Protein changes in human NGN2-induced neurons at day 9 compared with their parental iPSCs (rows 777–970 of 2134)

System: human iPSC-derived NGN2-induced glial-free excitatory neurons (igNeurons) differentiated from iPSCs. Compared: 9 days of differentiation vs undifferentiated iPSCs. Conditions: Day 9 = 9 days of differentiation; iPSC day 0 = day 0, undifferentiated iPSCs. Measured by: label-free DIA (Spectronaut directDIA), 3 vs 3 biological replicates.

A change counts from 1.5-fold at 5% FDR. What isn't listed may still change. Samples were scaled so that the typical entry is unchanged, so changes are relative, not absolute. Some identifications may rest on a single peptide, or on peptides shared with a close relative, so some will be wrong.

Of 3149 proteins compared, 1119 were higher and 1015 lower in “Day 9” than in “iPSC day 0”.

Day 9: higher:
• PAFAH1B3 – Platelet-activating factor acetylhydrolase IB subunit alpha1; 4.7x, 3/3 agree
• MPP2 – MAGUK p55 subfamily member 2; 4.7x, 3/3 agree
• FAHD1 – Oxaloacetate tautomerase FAHD1, mitochondrial; 4.7x, 3/3 agree
• MROH1 – Maestro heat-like repeat-containing protein family member 1; 4.7x, 3/3 agree
• SLC25A12 – Electrogenic aspartate/glutamate antiporter SLC25A12, mitochondrial; 4.6x, 3/3 agree
• AAK1 – AP2-associated protein kinase 1; 4.6x, 3/3 agree
• APMAP – Adipocyte plasma membrane-associated protein; 4.6x, 3/3 agree
• HNRNPUL2 – Heterogeneous nuclear ribonucleoprotein U-like protein 2; 4.6x, 3/3 agree
• RAB5B – Ras-related protein Rab-5B; 4.6x, 3/3 agree
• RAPH1 – Ras-associated and pleckstrin homology domains-containing protein 1; 4.6x, 3/3 agree
• TRIO – Triple functional domain protein; 4.6x, 3/3 agree
• KLC4 – Kinesin light chain 4; 4.5x, 3/3 agree
• ATP6V1A – V-type proton ATPase catalytic subunit A; 4.5x, 3/3 agree
• DCTN1 – Dynactin subunit 1; 4.5x, 3/3 agree
• SH3GLB1 – Endophilin-B1; 4.5x, 3/3 agree
• GSK3B – Glycogen synthase kinase-3 beta; 4.5x, 3/3 agree
• NOVA2 – RNA-binding protein Nova-2; 4.5x, 3/3 agree
• CXADR – Coxsackievirus and adenovirus receptor; 4.4x, 3/3 agree
• TERF2IP – Telomeric repeat-binding factor 2-interacting protein 1; 4.4x, 3/3 agree
• PAFAH1B1 – Platelet-activating factor acetylhydrolase IB subunit beta; 4.4x, 3/3 agree
• SRRT – Serrate RNA effector molecule homolog; 4.4x, 3/3 agree
• TRIM46 – Tripartite motif-containing protein 46; 4.4x, 3/3 agree
• IMPA1 – Inositol monophosphatase 1; 4.4x, 3/3 agree
• ARL6IP5 – PRA1 family protein 3; 4.4x, 3/3 agree
• AGPAT1 – 1-acyl-sn-glycerol-3-phosphate acyltransferase alpha; 4.3x, 3/3 agree
• SCAMP1 – Secretory carrier-associated membrane protein 1; 4.3x, 3/3 agree
• RMND1 – Required for meiotic nuclear division protein 1 homolog; 4.3x, 3/3 agree
• RAI14 – Ankycorbin; 4.3x, 3/3 agree
• OCRL – Inositol polyphosphate 5-phosphatase OCRL; 4.3x, 3/3 agree
• SRC – Proto-oncogene tyrosine-protein kinase Src; 4.3x, 3/3 agree
• APBB1 – Amyloid beta precursor protein binding family B member 1; 4.3x, 3/3 agree
• DES – Desmin; 4.3x, 3/3 agree
• AASDHPPT – L-aminoadipate-semialdehyde dehydrogenase-phosphopantetheinyl transferase; 4.3x, 3/3 agree
• ARMCX3 – Armadillo repeat-containing X-linked protein 3; 4.3x, 3/3 agree
• ACP2 – Lysosomal acid phosphatase; 4.2x, 3/3 agree
• NEUROG2 – Neurogenin-2; 4.2x, 3/3 agree
• DST – Dystonin; 4.2x, 3/3 agree
• ZNF428 – Zinc finger protein 428; 4.2x, 3/3 agree
• VAT1 – Synaptic vesicle membrane protein VAT-1 homolog; 4.2x, 3/3 agree
• NUDT2 – Bis(5'-nucleosyl)-tetraphosphatase [asymmetrical]; 4.2x, 3/3 agree
• WDFY3 – WD repeat and FYVE domain-containing protein 3; 4.2x, 3/3 agree
• DBN1 – Drebrin; 4.2x, 3/3 agree
• SARS1 – Serine--tRNA ligase, cytoplasmic; 4.2x, 3/3 agree
• ETFB – Electron transfer flavoprotein subunit beta; 4.1x, 3/3 agree
• GNAQ – Guanine nucleotide-binding protein G(q) subunit alpha; 4.1x, 3/3 agree
• SHTN1 – Shootin-1; 4.1x, 3/3 agree
• WDR7 – WD repeat-containing protein 7; 4.1x, 3/3 agree
• BTN2A1 – Butyrophilin subfamily 2 member A1; 4.1x, 3/3 agree
• RALY – RNA-binding protein Raly; 4.1x, 3/3 agree
• DYNC1LI2 – Cytoplasmic dynein 1 light intermediate chain 2; 4.1x, 3/3 agree
• ATP6V1B2 – V-type proton ATPase subunit B, brain isoform; 4.1x, 3/3 agree
• CRAT – Carnitine O-acetyltransferase; 4x, 3/3 agree
• YWHAG – 14-3-3 protein gamma; 4x, 3/3 agree
• DYNLT1 – Dynein light chain Tctex-type 1; 4x, 3/3 agree
• FAM241B – Protein FAM241B; 4x, 3/3 agree
• DYNC1H1 – Cytoplasmic dynein 1 heavy chain 1; 4x, 3/3 agree
• CYFIP2 – Cytoplasmic FMR1-interacting protein 2; 4x, 3/3 agree
• ARHGAP21 – Rho GTPase-activating protein 21; 4x, 3/3 agree
• TRAPPC6B – Trafficking protein particle complex subunit 6B; 4x, 3/3 agree
• DCTN2 – Dynactin subunit 2; 4x, 3/3 agree
• HINT2 – Adenosine 5'-monophosphoramidase HINT2; 3.9x, 3/3 agree
• SHOC2 – Leucine-rich repeat protein SHOC-2; 3.9x, 3/3 agree
• BAIAP2 – BAR/IMD domain-containing adapter protein 2; 3.9x, 3/3 agree
• FSD1 – Fibronectin type III and SPRY domain-containing protein 1; 3.9x, 3/3 agree
• ATP6V1E1 – V-type proton ATPase subunit E 1; 3.9x, 3/3 agree
• RABGAP1 – Rab GTPase-activating protein 1; 3.9x, 3/3 agree
• CDK5 – Cyclin-dependent kinase 5; 3.9x, 3/3 agree
• CMAS – N-acylneuraminate cytidylyltransferase; 3.9x, 3/3 agree
• ROGDI – Protein rogdi homolog; 3.9x, 3/3 agree
• GUK1 – Guanylate kinase; 3.9x, 3/3 agree
• DYNC1I2 – Cytoplasmic dynein 1 intermediate chain 2; 3.8x, 3/3 agree
• ATP6V1H – V-type proton ATPase subunit H; 3.8x, 3/3 agree
• DOCK7 – Dedicator of cytokinesis protein 7; 3.8x, 3/3 agree
• PCMT1 – Protein-L-isoaspartate(D-aspartate) O-methyltransferase; 3.8x, 3/3 agree
• ALDH5A1 – Succinate-semialdehyde dehydrogenase, mitochondrial; 3.8x, 3/3 agree
• ERC1 – ELKS/Rab6-interacting/CAST family member 1; 3.8x, 3/3 agree
• SNX4 – Sorting nexin-4; 3.8x, 3/3 agree
• HK1 – Hexokinase-1; 3.7x, 3/3 agree
• OSBPL8 – Oxysterol-binding protein-related protein 8; 3.7x, 3/3 agree
• BLVRA – Biliverdin reductase A; 3.7x, 3/3 agree
• ATP2B3 – Plasma membrane calcium-transporting ATPase 3; 3.7x, 3/3 agree
• GBA1 – Lysosomal acid glucosylceramidase; 3.7x, 3/3 agree
• KLC2 – Kinesin light chain 2; 3.7x, 3/3 agree
• ABR – Active breakpoint cluster region-related protein; 3.7x, 3/3 agree
• CRELD1 – Protein disulfide isomerase CRELD1; 3.7x, 3/3 agree
• DCTN5 – Dynactin subunit 5; 3.7x, 3/3 agree
• ATP6V0D1 – V-type proton ATPase subunit d 1; 3.7x, 3/3 agree
• RTN4 – Reticulon-4; 3.7x, 3/3 agree
• CDC42EP4 – Cdc42 effector protein 4; 3.7x, 3/3 agree
• ATP6V1D – V-type proton ATPase subunit D; 3.7x, 3/3 agree
• DYNLL2 – Dynein light chain 2, cytoplasmic; 3.7x, 3/3 agree
• ABHD10 – Palmitoyl-protein thioesterase ABHD10, mitochondrial; 3.7x, 3/3 agree
• DCTN6 – Dynactin subunit 6; 3.6x, 3/3 agree
• ATCAY – Caytaxin; 3.6x, 3/3 agree
• GLS – Glutaminase kidney isoform, mitochondrial; 3.6x, 3/3 agree
• SALL2 – Sal-like protein 2; 3.6x, 3/3 agree
• GNB2 – Guanine nucleotide-binding protein G(I)/G(S)/G(T) subunit beta-2; 3.6x, 3/3 agree

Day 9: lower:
• APOE – Apolipoprotein E; 3.4x, 3/3 agree
• LRBA – Lipopolysaccharide-responsive and beige-like anchor protein; 3.4x, 3/3 agree
• RPS14 – Small ribosomal subunit protein uS11; 3.4x, 3/3 agree
• RPS2 – Small ribosomal subunit protein uS5; 3.4x, 3/3 agree
• RPL9 – Large ribosomal subunit protein uL6; 3.4x, 3/3 agree
• RACK1 – Small ribosomal subunit protein RACK1; 3.4x, 3/3 agree
• RPL5 – Large ribosomal subunit protein uL18; 3.4x, 3/3 agree
• PPP6R3 – Serine/threonine-protein phosphatase 6 regulatory subunit 3; 3.4x, 3/3 agree
• RPL28 – Large ribosomal subunit protein eL28; 3.4x, 3/3 agree
• RPS19 – Small ribosomal subunit protein eS19; 3.4x, 3/3 agree
• RPL38 – Large ribosomal subunit protein eL38; 3.3x, 3/3 agree
• SUPT5H – Transcription elongation factor SPT5; 3.3x, 3/3 agree
• ZCCHC3 – Zinc finger CCHC domain-containing protein 3; 3.3x, 3/3 agree
• SNW1 – SNW domain-containing protein 1; 3.3x, 3/3 agree
• SERBP1 – SERPINE1 mRNA-binding protein 1; 3.3x, 3/3 agree
• PTRH2 – Peptidyl-tRNA hydrolase 2, mitochondrial; 3.3x, 3/3 agree
• EEF1D – Elongation factor 1-delta; 3.3x, 3/3 agree
• RAD21 – Double-strand-break repair protein rad21 homolog; 3.3x, 3/3 agree
• ATF7IP – Activating transcription factor 7-interacting protein 1; 3.3x, 3/3 agree
• HMBS – Porphobilinogen deaminase; 3.3x, 3/3 agree
• DHX38 – Pre-mRNA-splicing factor ATP-dependent RNA helicase PRP16; 3.3x, 3/3 agree
• TLN1 – Talin-1; 3.3x, 3/3 agree
• HEXIM1 – Protein HEXIM1; 3.2x, 3/3 agree
• TBRG4 – FAST kinase domain-containing protein 4; 3.2x, 3/3 agree
• UGDH – UDP-glucose 6-dehydrogenase; 3.2x, 3/3 agree
• PRMT1 – Protein arginine N-methyltransferase 1; 3.2x, 3/3 agree
• RPL14 – Large ribosomal subunit protein eL14; 3.2x, 3/3 agree
• TRMT112 – Multifunctional methyltransferase subunit TRM112-like protein; 3.2x, 3/3 agree
• RPA1 – Replication protein A 70 kDa DNA-binding subunit; 3.2x, 3/3 agree
• INTS4 – Integrator complex subunit 4; 3.2x, 3/3 agree
• RPLP1 – Large ribosomal subunit protein P1; 3.2x, 3/3 agree
• DHCR24 – Delta(24)-sterol reductase; 3.2x, 3/3 agree
• MTHFD1L – Monofunctional C1-tetrahydrofolate synthase, mitochondrial; 3.2x, 3/3 agree
• PGP – Glycerol-3-phosphate phosphatase; 3.2x, 3/3 agree
• IPO5 – Importin-5; 3.2x, 3/3 agree
• RPS9 – Small ribosomal subunit protein uS4; 3.2x, 3/3 agree
• RPL31 – Large ribosomal subunit protein eL31; 3.2x, 3/3 agree
• ELP1 – Elongator complex protein 1; 3.2x, 3/3 agree
• GIGYF2 – GRB10-interacting GYF protein 2; 3.2x, 3/3 agree
• EIF4G1 – Eukaryotic translation initiation factor 4 gamma 1; 3.2x, 3/3 agree
• PPP1R12A – Protein phosphatase 1 regulatory subunit 12A; 3.2x, 3/3 agree
• METAP2 – Methionine aminopeptidase 2; 3.2x, 3/3 agree
• CSE1L – Exportin-2; 3.2x, 3/3 agree
• CLDN6 – Claudin-6; 3.1x, 3/3 agree
• RPL3L – Ribosomal protein uL3-like; 3.1x, 3/3 agree
• MFGE8 – Lactadherin; 3.1x, 3/3 agree
• CD9 – CD9 antigen; 3.1x, 3/3 agree
• RPL4 – Large ribosomal subunit protein uL4; 3.1x, 3/3 agree
• SMAD4 – Mothers against decapentaplegic homolog 4; 3.1x, 3/3 agree
• RPS20 – Small ribosomal subunit protein uS10; 3.1x, 3/3 agree
• C2CD4C – C2 calcium-dependent domain-containing protein 4C; 3.1x, 3/3 agree
• SLC29A1 – Equilibrative nucleoside transporter 1; 3.1x, 3/3 agree
• RPS29 – Small ribosomal subunit protein uS14; 3.1x, 3/3 agree
• GFPT1 – Glutamine--fructose-6-phosphate aminotransferase [isomerizing] 1; 3.1x, 3/3 agree
• SLC1A5 – Neutral amino acid transporter B(0); 3.1x, 3/3 agree
• RPL36A – Large ribosomal subunit protein eL42; 3.1x, 3/3 agree
• COA7 – Cytochrome c oxidase assembly factor 7; 3.1x, 3/3 agree
• EIF1AX – Eukaryotic translation initiation factor 1A, X-chromosomal; 3.1x, 3/3 agree
• RCL1 – RNA 3'-terminal phosphate cyclase-like protein; 3x, 3/3 agree
• PRORP – Mitochondrial ribonuclease P catalytic subunit; 3x, 3/3 agree
• SEPHS1 – Selenide, water dikinase 1; 3x, 3/3 agree
• NHERF1 – Na(+)/H(+) exchange regulatory cofactor NHE-RF1; 3x, 3/3 agree
• BZW1 – eIF5-mimic protein 2; 3x, 3/3 agree
• GRSF1 – G-rich sequence factor 1; 3x, 3/3 agree
• AATF – Protein AATF; 3x, 3/3 agree
• SIN3A – Paired amphipathic helix protein Sin3a; 3x, 3/3 agree
• EEF2 – Elongation factor 2; 3x, 3/3 agree
• RPS5 – Small ribosomal subunit protein uS7; 3x, 3/3 agree
• EXOSC2 – Exosome complex component RRP4; 3x, 3/3 agree
• PAPOLA – Poly(A) polymerase alpha; 3x, 3/3 agree
• TCEA1 – Transcription elongation factor A protein 1; 3x, 3/3 agree
• SLC16A1 – Monocarboxylate transporter 1; 3x, 3/3 agree
• PNO1 – RNA-binding protein PNO1; 3x, 3/3 agree
• RPS3 – Small ribosomal subunit protein uS3; 3x, 3/3 agree
• FDFT1 – Squalene synthase; 3x, 3/3 agree
• SMC3 – Structural maintenance of chromosomes protein 3; 3x, 3/3 agree
• TBC1D4 – TBC1 domain family member 4; 3x, 3/3 agree
• ENSA – Alpha-endosulfine; 3x, 3/3 agree
• WDR12 – Ribosome biogenesis protein WDR12; 3x, 3/3 agree
• ILK – Scaffold protein ILK; 3x, 3/3 agree
• NHP2 – H/ACA ribonucleoprotein complex subunit 2; 3x, 3/3 agree
• PPID – Peptidyl-prolyl cis-trans isomerase D; 3x, 3/3 agree
• RPS3A – Small ribosomal subunit protein eS1; 3x, 3/3 agree
• EXOSC10 – Exosome complex component 10; 2.9x, 3/3 agree
• RPL13 – Large ribosomal subunit protein eL13; 2.9x, 3/3 agree
• NCAPG – Condensin complex subunit 3; 2.9x, 3/3 agree
• EIF4A1 – Eukaryotic initiation factor 4A-I; 2.9x, 3/3 agree
• TBL3 – Transducin beta-like protein 3; 2.9x, 3/3 agree
• RPS15 – Small ribosomal subunit protein uS19; 2.9x, 3/3 agree
• PCDH1 – Protocadherin-1; 2.9x, 3/3 agree
• RPL24 – Large ribosomal subunit protein eL24; 2.9x, 3/3 agree
• ADSS2 – Adenylosuccinate synthetase isozyme 2; 2.9x, 3/3 agree
• GTF3C1 – General transcription factor 3C polypeptide 1; 2.9x, 3/3 agree
• RPS26 – Small ribosomal subunit protein eS26; 2.9x, 3/3 agree
• PODXL – Podocalyxin; 2.9x, 3/3 agree
• TELO2 – Telomere length regulation protein TEL2 homolog; 2.9x, 3/3 agree
• CLUH – Clustered mitochondria protein homolog; 2.9x, 3/3 agree